Title: Mus musculus Nsmce4a – Non-structural maintenance of chromosomes element 4

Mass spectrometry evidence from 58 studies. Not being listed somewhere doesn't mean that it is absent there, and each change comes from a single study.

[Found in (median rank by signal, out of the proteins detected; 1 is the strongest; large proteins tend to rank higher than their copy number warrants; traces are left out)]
  embryo | #1700 of 5700 (1 study)
  mast cells | #1900 of 6600 (1 study)
  head | #2100 of 5800 (1 study)
  kidney medullary cells | #2200 of 4200 (1 study)
  CD4+ T cells | #3000 of 7100 (4 studies, 2900 to 4200)
  neural progenitor cells | #2800 of 6300 (1 study)
  spleen B cells | #3000 of 5900 (2 studies, 2800 to 3100)
  B cells | #3300 of 7000 (2 studies, 3200 to 3500)
  embryonic stem cells | #3300 of 7000 (4 studies, 2400 to 3800)
  CD8+ T cells | #3300 of 6800 (5 studies, 3100 to 3900)
  activated B cells | #3500 of 7800 (2 studies, 3500 to 3600)
  mIMCD-3 cells | #2700 of 4700 (1 study)
  hematopoietic progenitor cells | #3300 of 6600 (1 study)
  gastruloids | #3000 of 5500 (1 study)
  retinal progenitor cells | #2900 of 4700 (1 study)
  thymus | #3800 of 8000 (1 study)
  blood progenitor cells | #3900 of 8300 (1 study)
  pancreatic cancer cells | #3700 of 7100 (1 study)
  primary myoblasts | #3500 of 6000 (1 study)
  kidney | #3700 of 6800 (1 study)
  pluripotent stem cells | #3800 of 7000 (1 study)
  T cells | #3600 of 6100 (1 study)
  anterior presomitic mesoderm | #4000 of 7500 (1 study)
  somites | #4100 of 7500 (1 study)
  hepatoma cells | #4500 of 8600 (1 study)
  Ba/F3 cells | #3400 of 4900 (1 study)
  AML cells | #3700 of 5600 (1 study)
  lymph node T cells | #4200 of 7000 (1 study)
  CGR8 cells | #3900 of 6000 (1 study)
  posterior presomitic mesoderm | #4300 of 7400 (1 study)
  blood myeloid cells | #4000 of 6000 (1 study)
  cytotoxic T cells | #4400 of 6800 (3 studies, 4100 to 4400)
  spleen | #4800 of 7900 (2 studies, 4100 to 5600)
  testis | #5200 of 8900 (2 studies, 4200 to 6200)
  ML-1 cells | #4900 of 7100 (1 study)
  embryonic fibroblasts | #5700 of 8400 (2 studies, 5100 to 6200)
  glomeruli | #6500 of 9700 (1 study)

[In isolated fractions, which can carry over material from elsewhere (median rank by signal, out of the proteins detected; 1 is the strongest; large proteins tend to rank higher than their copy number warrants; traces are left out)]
  embryonic stem cells, chromatin | #1400 of 6100 (2 studies, 1100 to 1700)

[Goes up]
  CD8 T cells from spleen of mice; Ant2 knockout vs wild type: quantified only in Ant2 knockout (n=5)
  CD8+ T cells from wild-type mice; CD3/CD28 stimulation for 48 h vs not stimulated, Foxk1 knockout: 1.5-fold (n=4)

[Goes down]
  CD19+ B cells sorted from lymph nodes of adult C57BL/6 mice; LPS and IL-4 (24 h) vs naive: 1.7-fold (n=3)
  B cells purified from lymph nodes of adult C57BL/6 mice; anti-CD40 + IL-4 (40 h) vs naive: 1.5-fold (n=3)
  B cells purified from lymph nodes of adult C57BL/6 mice; anti-IgM (40 h) vs naive: 1.9-fold (n=3)
  B cells purified from lymph nodes of adult C57BL/6 mice; anti-IgM + anti-CD40 (40 h) vs naive: 1.8-fold (n=3)
  B cells purified from lymph nodes of adult C57BL/6 mice; anti-IgM + anti-CD40 + IL-4 (40 h) vs naive: 1.8-fold (n=3)
  B cells purified from lymph nodes of adult C57BL/6 mice; anti-IgM + IL-4 (40 h) vs naive: 1.6-fold (n=3)
  mouse E14Tg2a embryonic stem cells; serum/LIF steady state vs 2iL ground state: 1.6-fold (n=3)
  mouse E14Tg2a embryonic stem cells; 2iL to serum/LIF for 3 days vs 2iL: 1.6-fold (n=3)
  female 1.8 XX mouse embryonic stem cells; Klhl13 and Dusp9 heterozygous deletion vs XX wild type: 1.7-fold (n=6)
  kidney of C57BL/6J mice; 4 weeks vs 1 week of age: 2.2-fold (n=10)

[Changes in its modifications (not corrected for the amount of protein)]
  S373 phosphorylation (G3XA30): mouse Ba/F3 pro-B cells expressing JAK2; ruxolitinib and EPO vs EPO alone, wild-type JAK2: 3.1-fold higher (n=4)
  S373 phosphorylation (G3XA30): mouse embryonic stem cells grown in SILAC medium; cisplatin (5 µM, 4 h) vs untreated: 3.5-fold higher (n=6)
  S373 phosphorylation (G3XA30): mouse embryonic stem cells grown in SILAC medium; etoposide (0.5 µM, 4 h) vs untreated: 5.6-fold higher (n=2)
  S375 phosphorylation (G3XA30): mouse Ba/F3 pro-B cells expressing JAK2; JAK2 V617F vs wild-type JAK2, both untreated: quantified only in WT untreated (n=4)
  S375 phosphorylation (G3XA30): mouse Ba/F3 pro-B cells expressing JAK2; ruxolitinib and EPO vs EPO alone, wild-type JAK2: 2-fold higher (n=4)
  S375 phosphorylation (G3XA30): mouse embryonic stem cells (E14TG2a) differentiated towards epiblast-like cells; 72 h of epiblast-like cell induction vs untreated: 4.9-fold lower (n=4)
  S375 phosphorylation (G3XA30): mouse embryonic stem cells grown in SILAC medium; cisplatin (5 µM, 4 h) vs untreated: 2.5-fold higher (n=6)
  S375 phosphorylation (G3XA30): Erk1-knockout, Erk2-null mouse embryonic stem cells expressing analogue-sensitive Erk2 Q103A and inducible cRAF-ErT2; 1-NM-PP1 vs DMSO pretreatment, both with 4OHT induction: 1.4-fold higher (n=3)
  S375 phosphorylation (G3XA30): BRCA1-deficient KB1P mammary tumours of mice; 15 Gy irradiation vs no irradiation, PARPi-naive tumours: 4.1-fold higher (n=12)